**Flavin reductase like domain-containing protein (PP_1398), Pseudomonas putida**

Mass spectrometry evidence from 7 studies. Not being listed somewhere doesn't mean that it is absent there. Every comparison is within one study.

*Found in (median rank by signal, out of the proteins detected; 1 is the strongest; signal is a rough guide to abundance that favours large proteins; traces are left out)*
- cultured cells — #1400 of 2300 (6 studies, 1100 to 2300)

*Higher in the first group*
- isoprenol vs no isoprenol [Pseudomonas putida KT2440 strain HGL0638 cultured in M9 glucose medium]: 2.3-fold (n=3)

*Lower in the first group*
- CRISPRi PP_0368+PP_0528+PP_0812 vs control strain [Pseudomonas putida KT2440 CRISPRi strains engineered for isoprenol production]: quantified only in control (n=3)
- CRISPRi PP_0368+PP_0812+PP_0814 vs control strain [Pseudomonas putida KT2440 CRISPRi strains engineered for isoprenol production]: 1.7-fold (n=3)
- CRISPRi PP_0751+PP_4191 vs control strain [Pseudomonas putida KT2440 CRISPRi strains engineered for isoprenol production]: 1.8-fold (n=3)
- CRISPRi PP_0812+PP_0813+PP_0814 vs control strain [Pseudomonas putida KT2440 CRISPRi strains engineered for isoprenol production]: 1.7-fold (n=3); this study has 3 more such comparisons